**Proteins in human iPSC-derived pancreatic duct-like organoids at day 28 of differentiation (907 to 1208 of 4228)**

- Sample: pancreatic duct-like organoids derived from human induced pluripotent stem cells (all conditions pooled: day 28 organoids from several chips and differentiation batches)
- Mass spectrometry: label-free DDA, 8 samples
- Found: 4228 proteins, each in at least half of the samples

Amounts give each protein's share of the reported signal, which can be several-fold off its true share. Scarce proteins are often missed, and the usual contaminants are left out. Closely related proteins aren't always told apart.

907. TUBA1C, Tubulin alpha-1C chain	0.02%
908. LAD1, Ladinin-1	0.02%
909. APP, Amyloid-beta precursor protein	0.02%
910. RPL23A, Large ribosomal subunit protein uL23	0.02%
911. CPD, Carboxypeptidase D	0.02%
912. ZMPSTE24, CAAX prenyl protease 1 homolog	0.02%
913. RAD23B, UV excision repair protein RAD23 homolog B	0.02%
914. BZW1, eIF5-mimic protein 2	0.02%
915. TJP1, Tight junction protein 1	0.02%
916. CRELD1, Protein disulfide isomerase CRELD1	0.02%
917. SCPEP1, Retinoid-inducible serine carboxypeptidase	0.02%
918. S100A10, Protein S100-A10	0.02%
919. FBXO2, F-box only protein 2	0.02%
920. EPS8L2, Epidermal growth factor receptor kinase substrate 8-like protein 2	0.02%
921. HMGCL, Hydroxymethylglutaryl-CoA lyase, mitochondrial	0.02%
922. NACA, Nascent polypeptide-associated complex subunit alpha	0.02%
923. LMO7, LIM domain only protein 7	0.02%
924. GNB2, Guanine nucleotide-binding protein G(I)/G(S)/G(T) subunit beta-2	0.02%
925. AGL, Glycogen debranching enzyme	0.02%
926. TMEM33, Transmembrane protein 33	0.02%
927. NUP54, Nucleoporin p54	0.02%
928. TJP2, Tight junction protein 2	0.02%
929. PTGES3, Prostaglandin E synthase 3	0.02%
930. UGT2B17, UDP-glucuronosyltransferase 2B17	0.02%
931. MYO1D, Unconventional myosin-Id	0.02%
932. ISOC1, Isochorismatase domain-containing protein 1	0.02%
933. LIMA1, LIM domain and actin-binding protein 1	0.02%
934. AP1M1, AP-1 complex subunit mu-1	0.02%
935. PYCR1, Pyrroline-5-carboxylate reductase 1, mitochondrial	0.02%
936. TMPO, Lamina-associated polypeptide 2, isoforms beta/gamma	0.02%
937. CRABP2, Cellular retinoic acid-binding protein 2	0.02%
938. PRRC1, Protein PRRC1	0.02%
939. SEC24C, Protein transport protein Sec24C	0.02%
940. KARS1, Lysine--tRNA ligase	0.019%
941. CD63, CD63 antigen	0.019%
942. ARG1, Arginase-1	0.019%
943. CNN2, Calponin-2	0.019%
944. UBE2K, Ubiquitin-conjugating enzyme E2 K	0.019%
945. PPT1, Palmitoyl-protein thioesterase 1	0.019%
946. NDUFV1, NADH dehydrogenase [ubiquinone] flavoprotein 1, mitochondrial	0.019%
947. MYL6, Myosin light polypeptide 6	0.019%
948. RDX, Radixin	0.019%
949. HDGF, Hepatoma-derived growth factor	0.019%
950. GET3, ATPase GET3	0.019%
951. FARSA, Phenylalanine--tRNA ligase alpha subunit	0.019%
952. NSF, Vesicle-fusing ATPase	0.019%
953. LASP1, LIM and SH3 domain protein 1	0.019%
954. PPP1CB, Serine/threonine-protein phosphatase PP1-beta catalytic subunit	0.019%
955. NCLN, BOS complex subunit NCLN	0.019%
956. FDFT1, Squalene synthase	0.019%
957. MAGOHB, Protein mago nashi homolog 2	0.019%
958. PSPC1, Paraspeckle component 1	0.019%
959. CPT2, Carnitine O-palmitoyltransferase 2, mitochondrial	0.019%
960. GCA, Grancalcin	0.019%
961. SARNP, SAP domain-containing ribonucleoprotein	0.019%
962. PYGL, Glycogen phosphorylase, liver form	0.019%
963. ETF1, Eukaryotic peptide chain release factor subunit 1	0.019%
964. TXNL1, Thioredoxin-like protein 1	0.019%
965. ASL, Argininosuccinate lyase	0.019%
966. CUL1, Cullin-1	0.019%
967. RANBP2, E3 SUMO-protein ligase RanBP2	0.019%
968. NUDT21, Cleavage and polyadenylation specificity factor subunit 5	0.019%
969. SNU13, NHP2-like protein 1	0.019%
970. NIPSNAP3A, Protein NipSnap homolog 3A	0.019%
971. NUP205, Nuclear pore complex protein Nup205	0.019%
972. EBP, 3-beta-hydroxysteroid-Delta(8),Delta(7)-isomerase	0.019%
973. RPL17, Large ribosomal subunit protein uL22	0.019%
974. FLOT1, Flotillin-1	0.019%
975. IDE, Insulin-degrading enzyme	0.019%
976. RANBP1, Ran-specific GTPase-activating protein	0.018%
977. RPL27, Large ribosomal subunit protein eL27	0.018%
978. DNAJC3, DnaJ homolog subfamily C member 3	0.018%
979. HAL, Histidine ammonia-lyase	0.018%
980. CAD, Multifunctional protein CAD	0.018%
981. KPNA4, Importin subunit alpha-3	0.018%
982. PLA2G15, Lysosomal phospholipase A and acyltransferase	0.018%
983. FBL, rRNA 2'-O-methyltransferase fibrillarin	0.018%
984. FAHD1, Oxaloacetate tautomerase FAHD1, mitochondrial	0.018%
985. NUCB1, Nucleobindin-1	0.018%
986. TWF2, Twinfilin-2	0.018%
987. RASA1, Ras GTPase-activating protein 1	0.018%
988. SEC13, Protein SEC13 homolog	0.018%
989. HARS1, Histidine--tRNA ligase, cytoplasmic	0.018%
990. AFG3L2, Mitochondrial inner membrane m-AAA protease component AFG3L2	0.018%
991. EIF3K, Eukaryotic translation initiation factor 3 subunit K	0.018%
992. NOSIP, Nitric oxide synthase-interacting protein	0.018%
993. MSH2, DNA mismatch repair protein Msh2	0.018%
994. ADAR, Double-stranded RNA-specific adenosine deaminase	0.018%
995. IDI1, Isopentenyl-diphosphate Delta-isomerase 1	0.018%
996. ITGA2, Integrin alpha-2	0.018%
997. PKP3, Plakophilin-3	0.018%
998. EEF1E1, Eukaryotic translation elongation factor 1 epsilon-1	0.018%
999. PLCD1, 1-phosphatidylinositol 4,5-bisphosphate phosphodiesterase delta-1	0.018%
1000. HINT1, Adenosine 5'-monophosphoramidase HINT1	0.018%
1001. MCCC2, Methylcrotonoyl-CoA carboxylase beta chain, mitochondrial	0.018%
1002. RPL13A, Large ribosomal subunit protein uL13	0.018%
1003. LRRC59, Leucine-rich repeat-containing protein 59	0.018%
1004. SNAP29, Synaptosomal-associated protein 29	0.018%
1005. SCFD1, Sec1 family domain-containing protein 1	0.018%
1006. CHCHD3, MICOS complex subunit MIC19	0.018%
1007. GALM, Galactose mutarotase	0.018%
1008. TRIM29, Tripartite motif-containing protein 29	0.018%
1009. ADSL, Adenylosuccinate lyase	0.018%
1010. TSG101, Tumor susceptibility gene 101 protein	0.018%
1011. RDH11, Retinol dehydrogenase 11	0.018%
1012. DYNC1LI1, Cytoplasmic dynein 1 light intermediate chain 1	0.018%
1013. SERPINB6, Serpin B6	0.018%
1014. SLC44A2, Choline transporter-like protein 2	0.018%
1015. CPNE1, Copine-1	0.017%
1016. MYEF2, Myelin expression factor 2	0.017%
1017. SSRP1, FACT complex subunit SSRP1	0.017%
1018. MAPK1, Mitogen-activated protein kinase 1	0.017%
1019. ADSS2, Adenylosuccinate synthetase isozyme 2	0.017%
1020. WARS1, Tryptophan--tRNA ligase, cytoplasmic	0.017%
1021. MPDU1, Mannose-P-dolichol utilization defect 1 protein	0.017%
1022. GALNT2, Polypeptide N-acetylgalactosaminyltransferase 2	0.017%
1023. CTSZ, Cathepsin Z	0.017%
1024. ARSA, Arylsulfatase A	0.017%
1025. PICALM, Phosphatidylinositol-binding clathrin assembly protein	0.017%
1026. ATP6V0A1, V-type proton ATPase 116 kDa subunit a 1	0.017%
1027. SUPT16H, FACT complex subunit SPT16	0.017%
1028. RAC1, Ras-related C3 botulinum toxin substrate 1	0.017%
1029. GSTM2, Glutathione S-transferase Mu 2	0.017%
1030. RCC2, Protein RCC2	0.017%
1031. FAM98B, Protein FAM98B	0.017%
1032. EIF4H, Eukaryotic translation initiation factor 4H	0.017%
1033. MAOA, Amine oxidase [flavin-containing] A	0.017%
1034. ANP32E, Acidic leucine-rich nuclear phosphoprotein 32 family member E	0.017%
1035. UBE2L3, Ubiquitin-conjugating enzyme E2 L3	0.017%
1036. DYNC1LI2, Cytoplasmic dynein 1 light intermediate chain 2	0.017%
1037. ZRANB2, Zinc finger Ran-binding domain-containing protein 2	0.017%
1038. COX6C, Cytochrome c oxidase subunit 6C	0.017%
1039. LSM2, U6 snRNA-associated Sm-like protein LSm2	0.017%
1040. PDIA5, Protein disulfide-isomerase A5	0.017%
1041. TMED4, Transmembrane emp24 domain-containing protein 4	0.017%
1042. GSDME, Gasdermin-E	0.017%
1043. BID, BH3-interacting domain death agonist	0.017%
1044. NT5C2, Cytosolic purine 5'-nucleotidase	0.017%
1045. RPS6, Small ribosomal subunit protein eS6	0.017%
1046. RPL18, Large ribosomal subunit protein eL18	0.017%
1047. PDHA1, Pyruvate dehydrogenase E1 component subunit alpha, somatic form, mitochondrial	0.017%
1048. SLC25A4, ADP/ATP translocase 1	0.017%
1049. ARF6, ADP-ribosylation factor 6	0.017%
1050. RCC1, Regulator of chromosome condensation	0.017%
1051. ABHD11, sn-1-specific diacylglycerol lipase ABHD11	0.017%
1052. PTPA, Serine/threonine-protein phosphatase 2A activator	0.017%
1053. F11R, Junctional adhesion molecule A	0.017%
1054. U2AF2, Splicing factor U2AF 65 kDa subunit	0.017%
1055. RBMX, RNA-binding motif protein, X chromosome	0.017%
1056. BUB3, Mitotic checkpoint protein BUB3	0.017%
1057. TMX1, Thioredoxin-related transmembrane protein 1	0.017%
1058. ATP5ME, ATP synthase F(0) complex subunit e, mitochondrial	0.017%
1059. PSMD12, 26S proteasome non-ATPase regulatory subunit 12	0.017%
1060. UQCRQ, Cytochrome b-c1 complex subunit 8	0.016%
1061. KPNA3, Importin subunit alpha-4	0.016%
1062. PAK2, Serine/threonine-protein kinase PAK 2	0.016%
1063. PPP2R2A, Serine/threonine-protein phosphatase 2A 55 kDa regulatory subunit B alpha isoform	0.016%
1064. RCN2, Reticulocalbin-2	0.016%
1065. SRP14, Signal recognition particle 14 kDa protein	0.016%
1066. SNX2, Sorting nexin-2	0.016%
1067. EEF1B2, Elongation factor 1-beta	0.016%
1068. DHX30, ATP-dependent RNA helicase DHX30	0.016%
1069. CD9, CD9 antigen	0.016%
1070. RAB1B, Ras-related protein Rab-1B	0.016%
1071. ARL6IP5, PRA1 family protein 3	0.016%
1072. CIAPIN1, Anamorsin	0.016%
1073. PCMT1, Protein-L-isoaspartate(D-aspartate) O-methyltransferase	0.016%
1074. EIF4E, Eukaryotic translation initiation factor 4E	0.016%
1075. NLN, Neurolysin, mitochondrial	0.016%
1076. STARD10, START domain-containing protein 10	0.016%
1077. VCAN, Versican core protein	0.016%
1078. PFN2, Profilin-2	0.016%
1079. VPS29, Vacuolar protein sorting-associated protein 29	0.016%
1080. ME2, NAD-dependent malic enzyme, mitochondrial	0.016%
1081. SYAP1, Synapse-associated protein 1	0.016%
1082. WDR82, WD repeat-containing protein 82	0.016%
1083. MCM5, DNA replication licensing factor MCM5	0.016%
1084. QDPR, Dihydropteridine reductase	0.016%
1085. SNX6, Sorting nexin-6	0.016%
1086. FUBP3, Far upstream element-binding protein 3	0.016%
1087. CTSE, Cathepsin E	0.016%
1088. COLGALT1, Procollagen galactosyltransferase 1	0.016%
1089. MTX2, Metaxin-2	0.016%
1090. CORO1C, Coronin-1C	0.016%
1091. CSNK2A1, Casein kinase II subunit alpha	0.016%
1092. MAN2A1, Alpha-mannosidase 2	0.016%
1093. SRSF3, Serine/arginine-rich splicing factor 3	0.016%
1094. ALCAM, CD166 antigen	0.016%
1095. UFL1, E3 UFM1-protein ligase 1	0.016%
1096. HIBCH, 3-hydroxyisobutyryl-CoA hydrolase, mitochondrial	0.016%
1097. HMGB2, High mobility group protein B2	0.016%
1098. NANS, N-acetylneuraminate-9-phosphate synthase	0.016%
1099. NDUFA9, NADH dehydrogenase [ubiquinone] 1 alpha subcomplex subunit 9, mitochondrial	0.016%
1100. SNRPA1, U2 small nuclear ribonucleoprotein A'	0.016%
1101. SCCPDH, Saccharopine dehydrogenase-like oxidoreductase	0.016%
1102. LRP1, Prolow-density lipoprotein receptor-related protein 1	0.015%
1103. NCOA5, Nuclear receptor coactivator 5	0.015%
1104. HGD, Homogentisate 1,2-dioxygenase	0.015%
1105. MAP1B, Microtubule-associated protein 1B	0.015%
1106. MAOB, Amine oxidase [flavin-containing] B	0.015%
1107. TMED1, Transmembrane emp24 domain-containing protein 1	0.015%
1108. ECPAS, Proteasome adapter and scaffold protein ECM29	0.015%
1109. RAB25, Ras-related protein Rab-25	0.015%
1110. TBK1, Serine/threonine-protein kinase TBK1	0.015%
1111. DIABLO, Diablo IAP-binding mitochondrial protein	0.015%
1112. EIF5, Eukaryotic translation initiation factor 5	0.015%
1113. ERG28, Ergosterol biosynthetic protein 28 homolog	0.015%
1114. C21orf33, Glutamine amidotransferase-like class 1 domain-containing protein 3B, mitochondrial	0.015%
1115. NIT2, Omega-amidase NIT2	0.015%
1116. RPS24, Small ribosomal subunit protein eS24	0.015%
1117. ASAP2, Arf-GAP with SH3 domain, ANK repeat and PH domain-containing protein 2	0.015%
1118. RAB5C, Ras-related protein Rab-5C	0.015%
1119. PIGT, GPI-anchor transamidase component PIGT	0.015%
1120. COPS7B, COP9 signalosome complex subunit 7b	0.015%
1121. EHD4, EH domain-containing protein 4	0.015%
1122. EIF3I, Eukaryotic translation initiation factor 3 subunit I	0.015%
1123. DNAJA1, DnaJ homolog subfamily A member 1	0.015%
1124. BPHL, Serine hydrolase BPHL	0.015%
1125. PABPC4, Polyadenylate-binding protein 4	0.015%
1126. MAP2K4, Dual specificity mitogen-activated protein kinase kinase 4	0.015%
1127. ACTR1A, Alpha-centractin	0.015%
1128. FKBP2, Peptidyl-prolyl cis-trans isomerase FKBP2	0.015%
1129. NDUFAB1, Acyl carrier protein, mitochondrial	0.015%
1130. CTTN, Src substrate cortactin	0.015%
1131. RPS10, Small ribosomal subunit protein eS10	0.015%
1132. RAB1A, Ras-related protein Rab-1A	0.015%
1133. GID8, Glucose-induced degradation protein 8 homolog	0.015%
1134. ATP1B3, Sodium/potassium-transporting ATPase subunit beta-3	0.015%
1135. RAB2A, Ras-related protein Rab-2A	0.015%
1136. FAM162A, Protein FAM162A	0.015%
1137. COX7A2, Cytochrome c oxidase subunit 7A2, mitochondrial	0.015%
1138. TIMM44, Mitochondrial import inner membrane translocase subunit TIM44	0.015%
1139. SNRPA, U1 small nuclear ribonucleoprotein A	0.015%
1140. ASS1, Argininosuccinate synthase	0.015%
1141. DAZAP1, DAZ-associated protein 1	0.015%
1142. OPA1, Dynamin-like GTPase OPA1, mitochondrial	0.015%
1143. GNPDA1, Glucosamine-6-phosphate deaminase 1	0.015%
1144. DBI, Acyl-CoA-binding protein	0.015%
1145. VTA1, Vacuolar protein sorting-associated protein VTA1 homolog	0.015%
1146. SYNJ2BP, Synaptojanin-2-binding protein	0.015%
1147. SEC61B, Protein transport protein Sec61 subunit beta	0.015%
1148. PSME3, Proteasome activator complex subunit 3	0.014%
1149. LBR, Delta(14)-sterol reductase LBR	0.014%
1150. M6PR, Cation-dependent mannose-6-phosphate receptor	0.014%
1151. RPL13, Large ribosomal subunit protein eL13	0.014%
1152. GALE, UDP-glucose 4-epimerase	0.014%
1153. SYPL1, Synaptophysin-like protein 1	0.014%
1154. PABPN1, Polyadenylate-binding protein 2	0.014%
1155. NDRG2, Protein NDRG2	0.014%
1156. ARID3A, AT-rich interactive domain-containing protein 3A	0.014%
1157. VAPB, Vesicle-associated membrane protein-associated protein B/C	0.014%
1158. VAPA, Vesicle-associated membrane protein-associated protein A	0.014%
1159. CA4, Carbonic anhydrase 4	0.014%
1160. UBA3, NEDD8-activating enzyme E1 catalytic subunit	0.014%
1161. CBR1, Carbonyl reductase [NADPH] 1	0.014%
1162. AHCYL1, S-adenosylhomocysteine hydrolase-like protein 1	0.014%
1163. BPNT1, 3'(2'),5'-bisphosphate nucleotidase 1	0.014%
1164. CUTA, Protein CutA	0.014%
1165. PELP1, Proline-, glutamic acid- and leucine-rich protein 1	0.014%
1166. BTF3, Transcription factor BTF3	0.014%
1167. DTYMK, Thymidylate kinase	0.014%
1168. MYO1C, Unconventional myosin-Ic	0.014%
1169. NOP56, Nucleolar protein 56	0.014%
1170. DNAJC13, DnaJ homolog subfamily C member 13	0.014%
1171. RBM14, RNA-binding protein 14	0.014%
1172. VARS1, Valine--tRNA ligase	0.014%
1173. IVD, Isovaleryl-CoA dehydrogenase, mitochondrial	0.014%
1174. ALDH1B1, Aldehyde dehydrogenase X, mitochondrial	0.014%
1175. UBE2D3, Ubiquitin-conjugating enzyme E2 D3	0.014%
1176. ARPC5, Actin-related protein 2/3 complex subunit 5	0.014%
1177. TBCA, Tubulin-specific chaperone A	0.014%
1178. EWSR1, RNA-binding protein EWS	0.014%
1179. PRMT5, Protein arginine N-methyltransferase 5	0.014%
1180. NPC1, NPC intracellular cholesterol transporter 1	0.014%
1181. ITPR3, Inositol 1,4,5-trisphosphate-gated calcium channel ITPR3	0.014%
1182. COX5A, Cytochrome c oxidase subunit 5A, mitochondrial	0.014%
1183. PLOD1, Procollagen-lysine,2-oxoglutarate 5-dioxygenase 1	0.014%
1184. DOCK7, Dedicator of cytokinesis protein 7	0.014%
1185. CKAP5, Cytoskeleton-associated protein 5	0.014%
1186. PITRM1, Presequence protease, mitochondrial	0.014%
1187. TPM3, Tropomyosin alpha-3 chain	0.014%
1188. CTNNA2, Catenin alpha-2	0.014%
1189. AFDN, Afadin	0.014%
1190. TFG, Protein TFG	0.014%
1191. IRGQ, Immunity-related GTPase family Q protein	0.014%
1192. BSG, Basigin	0.014%
1193. AK4, Adenylate kinase 4, mitochondrial	0.014%
1194. NCBP1, Nuclear cap-binding protein subunit 1	0.014%
1195. CPSF3, Cleavage and polyadenylation specificity factor subunit 3	0.014%
1196. FAF2, FAS-associated factor 2	0.014%
1197. OXCT1, Succinyl-CoA:3-ketoacid coenzyme A transferase 1, mitochondrial	0.014%
1198. TTLL12, Tubulin--tyrosine ligase-like protein 12	0.013%
1199. MANF, Mesencephalic astrocyte-derived neurotrophic factor	0.013%
1200. COL14A1, Collagen alpha-1(XIV) chain	0.013%
1201. NAPRT, Nicotinate phosphoribosyltransferase	0.013%
1202. SORT1, Sortilin	0.013%
1203. MAPK3, Mitogen-activated protein kinase 3	0.013%
1204. UNC45A, Protein unc-45 homolog A	0.013%
1205. NDUFA13, NADH dehydrogenase [ubiquinone] 1 alpha subcomplex subunit 13	0.013%
1206. PDXDC1, Pyridoxal-dependent decarboxylase domain-containing protein 1	0.013%
1207. DDX3X, ATP-dependent RNA helicase DDX3X	0.013%
1208. POF1B, Protein POF1B	0.013%